Gcn1 Stalled ribosome sensor GCN1, Mus musculus (entries 1 to 204 of 408)

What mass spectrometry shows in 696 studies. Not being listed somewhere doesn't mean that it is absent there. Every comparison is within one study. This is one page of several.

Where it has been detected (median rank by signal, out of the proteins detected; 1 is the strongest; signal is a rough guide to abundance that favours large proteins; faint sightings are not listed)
NSC-34 cells	rank 22 of 6300 (1 study)
embryo head	rank 39 of 7400 (1 study)
B16 cells	rank 38 of 5600 (1 study)
B16-F10 cells	rank 45 of 7400 (1 study)
spinal cord neural stem cells	rank 55 of 5400 (1 study)
LLC cells	rank 58 of 5500 (1 study)
ML-1 cells	rank 69 of 7000 (1 study)
lymph node T cells	rank 82 of 7000 (1 study)
lung fibroblasts	rank 91 of 7100 (1 study)
cortical astrocytes	rank 91 of 6500 (1 study)
N9 microglia	rank 91 of 6300 (1 study)
muscle satellite cells	rank 65 of 2700 (1 study)
γδT17 cells	rank 110 of 6100 (1 study)
fibroblasts	rank 160 of 6400 (2 studies, 91 to 240)
activated CD4+ T cells	rank 150 of 4600 (2 studies, 110 to 180)
LM3 cells	rank 180 of 5800 (1 study)
Th2 cells	rank 200 of 7200 (2 studies, 130 to 280)
lacrimal gland	rank 95 of 1500 (1 study)
somites	rank 230 of 7500 (1 study)
anterior presomitic mesoderm	rank 230 of 7500 (1 study)
NCU10K cells	rank 170 of 3600 (1 study)
activated B cells	rank 250 of 7800 (2 studies, 200 to 290)
submandibular gland	rank 180 of 3900 (1 study)
KPK cells	rank 190 of 3700 (1 study)
posterior presomitic mesoderm	rank 280 of 7400 (1 study)
reticulocytes	rank 150 of 2000 (1 study)
neocortex	rank 250 of 5100 (1 study)
spinal cord stem cell cultures	rank 260 of 4900 (1 study)
blood progenitor cells	rank 350 of 8300 (1 study)
head	rank 300 of 5800 (1 study)
lung tumor	rank 280 of 5000 (2 studies, 280 to 290)
naive CD4+ T cells	rank 240 of 3500 (4 studies, 91 to 840)
forebrain	rank 350 of 7600 (1 study)
Ba/F3 cells	rank 290 of 4900 (3 studies, 280 to 320)
Th17 cells	rank 300 of 4600 (2 studies, 100 to 500)
cytotoxic T cells	rank 370 of 6600 (5 studies, 330 to 600)
colon epithelial cells	rank 320 of 4700 (5 studies, 120 to 1300)
liver sinusoidal endothelial cells	rank 380 of 6500 (1 study)
CLU177 cells	rank 320 of 4100 (1 study)
activated splenocytes	rank 350 of 5000 (1 study)
retinal progenitor cells	rank 340 of 4700 (1 study)
sperm	rank 340 of 4600 (2 studies, 200 to 480)
colon epithelium (Mus musculus with Citrobacter rodentium)	rank 400 of 6300 (1 study)
liver endothelial cells	rank 320 of 4100 (1 study)
thalamus	rank 480 of 8800 (1 study)
ileum	rank 400 of 6100 (1 study)
blood myeloid cells	rank 400 of 6000 (1 study)
KP-1 cells	rank 310 of 3600 (1 study)
Y1 cells	rank 300 of 3400 (1 study)
skin fibroblasts	rank 380 of 5400 (1 study)
tail tendon	rank 260 of 2300 (1 study)
kidney medullary cells	rank 350 of 4200 (1 study)
gastric epithelial cells	rank 400 of 4400 (1 study)
MutuDC cells	rank 490 of 6400 (1 study)
AML cells	rank 460 of 5600 (1 study)
cardiac endothelial cells	rank 290 of 2100 (1 study)
lens	rank 340 of 3100 (2 studies, 310 to 380)
spermatocytes	rank 520 of 7000 (1 study)
gastruloids	rank 450 of 5000 (1 study)
Hepa 1-6 cells	rank 560 of 7800 (1 study)
glomeruli	rank 630 of 9700 (1 study)
proximal colon	rank 500 of 5900 (1 study)
iKras PDAC cells	rank 460 of 5100 (1 study)
MPC3 cells	rank 330 of 2500 (1 study)
podocytes	rank 490 of 5500 (2 studies, 230 to 740)
distal colon	rank 510 of 6000 (1 study)
sublingual gland	rank 420 of 3900 (1 study)
heart infarct border zone	rank 370 of 2900 (1 study)
alveolar type 2 cells	rank 420 of 3700 (1 study)
NIH-3T3 cells	rank 460 of 4600 (8 studies, middle half 420 to 1100)
mini-oocytes	rank 540 of 6000 (1 study)
embryonic stem cells	rank 500 of 5000 (25 studies, middle half 360 to 900)
spleen B cells	rank 570 of 5900 (2 studies, 460 to 680)
testis	rank 550 of 5500 (8 studies, middle half 320 to 840)
E0771 cells	rank 580 of 6000 (1 study)
bone marrow pro/pre-B cells	rank 480 of 4200 (1 study)
bEnd.3 cells	rank 560 of 5300 (2 studies, 210 to 910)
pancreas	rank 660 of 7400 (2 studies, 600 to 720)
cortical projection neurons	rank 290 of 1400 (1 study)
preosteoclasts	rank 580 of 5600 (1 study)
T-cell blasts	rank 500 of 4100 (1 study)
diaphragm	rank 620 of 6100 (1 study)
pancreatic cancer cells	rank 680 of 7100 (1 study)
RAW264.7 cells	rank 580 of 5100 (4 studies, 290 to 1000)
tendon	rank 390 of 2300 (1 study)
induced regulatory T cells	rank 510 of 3800 (1 study)
hepatocellular carcinoma tumor	rank 280 of 1100 (1 study)
muscle	rank 500 of 3500 (1 study)
immortalized macrophages	rank 500 of 3400 (2 studies, 74 to 930)
AML12 cells	rank 550 of 4100 (3 studies, 420 to 1000)
Neuro-2a cells	rank 730 of 6900 (3 studies, 610 to 730)
mammary tumor cells	rank 460 of 2700 (1 study)
preCFU-E bone marrow progenitors	rank 590 of 4400 (1 study)
Pfa1 cells	rank 580 of 4100 (1 study)
neural progenitor cells	rank 650 of 4600 (2 studies, 550 to 750)
pericytes	rank 680 of 5000 (1 study)
intestinal crypt (Paneth cell-enriched)	rank 300 of 1000 (1 study)
round spermatids	rank 760 of 6100 (2 studies, 320 to 1200)
colon (Mus musculus with Citrobacter rodentium)	rank 680 of 4700 (1 study)
B cells	rank 770 of 6000 (3 studies, 40 to 1000)
spermatogonia	rank 760 of 5900 (2 studies, 540 to 990)
mIMCD-3 cells	rank 720 of 5100 (2 studies, 370 to 1100)
tenocytes	rank 800 of 6200 (1 study)
embryonic cerebral cortex	rank 800 of 6200 (2 studies, 520 to 1100)
cortical cultures (Mus musculus with Human alphaherpesvirus 1)	rank 660 of 4100 (1 study)
glomerular endothelial cells	rank 660 of 4000 (1 study)
intestinal organoids	rank 630 of 3600 (2 studies, 460 to 810)
cortical cultures	rank 700 of 4200 (1 study)
embryonic fibroblasts	rank 760 of 5000 (23 studies, middle half 370 to 960)
alveolar macrophages	rank 680 of 4000 (1 study)
neural stem cells	rank 660 of 3600 (4 studies, 550 to 840)
muscle stem cells	rank 930 of 6900 (1 study)
preMegE bone marrow progenitors	rank 730 of 4200 (1 study)
C2C12 cells	rank 880 of 6100 (2 studies, 750 to 1000)
T cells	rank 900 of 6100 (3 studies, 300 to 1100)
pancreatic epithelial cells	rank 850 of 5400 (1 study)
hippocampal slice culture	rank 490 of 1800 (1 study)
ovary	rank 980 of 6900 (2 studies, 24 to 1900)
lung adenocarcinoma cells	rank 880 of 5500 (1 study)
osteoclasts	rank 700 of 3400 (1 study)
aortic arch	rank 500 of 1700 (1 study)
mesangial cells	rank 720 of 3500 (1 study)
granulosa cells	rank 690 of 3200 (1 study)
cecal submucosal edema	rank 550 of 2100 (1 study)
reprogrammed hepatocytes	rank 750 of 3800 (1 study)
CGR8 cells	rank 950 of 6000 (1 study)
lung tumor-derived cells	rank 520 of 1800 (1 study)
EpH4 cells	rank 520 of 1800 (1 study)
blastocyst	rank 800 of 4200 (3 studies, 560 to 1300)
Pfa1 embryonic fibroblasts	rank 560 of 1900 (1 study)
primary myoblasts	rank 910 of 5000 (2 studies, 670 to 1200)
MEF cells	rank 920 of 5100 (1 study)
MIN6 cells	rank 970 of 5600 (2 studies, 620 to 1300)
bone marrow monocytes	rank 820 of 4100 (1 study)
CD4+ T cells	rank 1000 of 6600 (8 studies, middle half 760 to 1600)
MH22a cells	rank 1000 of 6300 (1 study)
BV-2 cells	rank 1000 of 6000 (5 studies, 120 to 2400)
back skin	rank 800 of 3600 (1 study)
forepaw	rank 790 of 3500 (1 study)
BMA3.1A7 cells	rank 1000 of 5500 (1 study)
TtT/GF cells	rank 600 of 2000 (1 study)
cortico-hippocampal neurons	rank 840 of 3800 (1 study)
pluripotent stem cells	rank 1200 of 7000 (1 study)
pulmonary artery smooth muscle cells	rank 650 of 2200 (1 study)
hepatocytes	rank 980 of 4900 (4 studies, 82 to 3800)
CD8+ T cells	rank 1100 of 6500 (15 studies, middle half 800 to 1500)
primary neurons	rank 1400 of 9200 (1 study)
liver	rank 990 of 4900 (81 studies, middle half 570 to 1500)
macrophages	rank 1000 of 5500 (2 studies, 880 to 1200)
IMG microglial cells	rank 1300 of 7700 (2 studies, 1200 to 1400)
Hoxb8 progenitor cells	rank 1000 of 4800 (1 study)
cortical neurons	rank 1100 of 5400 (6 studies, 180 to 2300)
kidney tubules	rank 1200 of 6100 (2 studies, 1000 to 1300)
cardiac outflow tract	rank 1200 of 6200 (1 study)
prefrontal cortex	rank 1200 of 5600 (4 studies, 510 to 1500)
embryo	rank 1100 of 5400 (2 studies, 210 to 2100)
spleen	rank 1300 of 6600 (11 studies, middle half 760 to 1600)
naive CD8+ T cells	rank 1100 of 4700 (2 studies, 910 to 1200)
glomerulus	rank 1100 of 5100 (4 studies, 600 to 3800)
thymus	rank 1400 of 7800 (3 studies, 1200 to 2100)
immortalized bone marrow-derived macrophages	rank 1200 of 5100 (3 studies, 200 to 1700)
RAW264.7 cells (Mus musculus with Streptococcus suis)	rank 870 of 2800 (1 study)
intestinal villus	rank 530 of 1000 (1 study)
peritoneal mast cells	rank 1100 of 4700 (1 study)
pancreatic islets	rank 1300 of 5900 (5 studies, 360 to 1700)
lung	rank 1300 of 6300 (14 studies, middle half 930 to 1800)
stomach	rank 1500 of 7700 (3 studies, 1300 to 1800)
bone marrow inflammatory monocytes	rank 1400 of 6700 (1 study)
visceral adipose tissue	rank 1400 of 6300 (2 studies, 740 to 2000)
peritoneal exudate cells	rank 1200 of 4700 (1 study)
subcutaneous adipose tissue	rank 1400 of 6200 (2 studies, 810 to 1900)
dorsal root ganglion	rank 1500 of 7900 (3 studies, 300 to 2000)
microglia	rank 1400 of 6000 (9 studies, middle half 1200 to 2100)
colon	rank 1000 of 3400 (11 studies, middle half 670 to 1600)
small cell lung cancer cells	rank 1300 of 5700 (1 study)
midbrain	rank 1300 of 5100 (1 study)
spinal cord macrophages	rank 1600 of 8400 (1 study)
Paneth cells	rank 1200 of 4600 (1 study)
Paneth cells (Mus musculus with Salmonella enterica)	rank 1200 of 4600 (1 study)
intestinal crypts	rank 1100 of 3800 (2 studies, 440 to 1800)
kidney	rank 1300 of 5200 (23 studies, middle half 920 to 1700)
hematopoietic progenitor cells	rank 1500 of 6600 (1 study)
intestine	rank 1400 of 6000 (4 studies, 290 to 2600)
bone marrow	rank 1300 of 4400 (4 studies, 600 to 1400)
blood basophils	rank 1200 of 3700 (1 study)
kidney glomerulus	rank 1800 of 8800 (1 study)
hippocampal neurons	rank 1600 of 7300 (2 studies, 880 to 2400)
hepatoma cells	rank 1800 of 8600 (1 study)
back skin dermis	rank 850 of 1900 (1 study)
lung neutrophils	rank 1200 of 4000 (2 studies, 1000 to 1500)
natural killer cells	rank 1300 of 4600 (2 studies, 1000 to 1600)
cecum	rank 1300 of 4200 (1 study)
forebrain excitatory neurons	rank 1400 of 4700 (1 study)
pancreatic cancer organoids	rank 1400 of 5100 (1 study)
heart left ventricle	rank 1300 of 4200 (5 studies, 440 to 1700)
cancer-associated fibroblasts	rank 1500 of 5500 (1 study)
cardiomyocytes	rank 1500 of 5800 (2 studies, 760 to 2300)
triceps brachii muscle	rank 900 of 2000 (1 study)
ear dermis	rank 890 of 2000 (1 study)
calvarial osteoblasts	rank 1400 of 4800 (1 study)
oocytes	rank 1200 of 3600 (4 studies, 1100 to 1500)
brain	rank 1500 of 5500 (38 studies, middle half 760 to 2400)
circle of Willis	rank 1300 of 4000 (1 study)
pre-B cells	rank 1100 of 3000 (2 studies, 410 to 1800)